Title: ZEAMMB73_Zm00001d031267 (Aldolase-type TIM barrel family protein), Zea mays

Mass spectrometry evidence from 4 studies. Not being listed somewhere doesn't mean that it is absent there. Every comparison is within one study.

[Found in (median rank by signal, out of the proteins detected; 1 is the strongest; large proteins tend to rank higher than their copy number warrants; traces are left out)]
• root  rank 900 of 3700 (2 studies, 820 to 990)

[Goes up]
• water stress vs well-watered, in leaves of drought-sensitive popcorn inbred line L61 (Zea mays var. everta): 2× (n=3)
• drought (10 days) vs well-watered, in inbred B73, in RuBisCO-depleted leaf extracts of maize inbred B73: 3× (n=3)
• drought (40% field capacity) vs ambient moisture (80% field capacity), both with autoclaved inoculum, in roots of greenhouse-grown maize plants inoculated with Andropogon virginicus soil rhizobiota: 1.8× (n=3)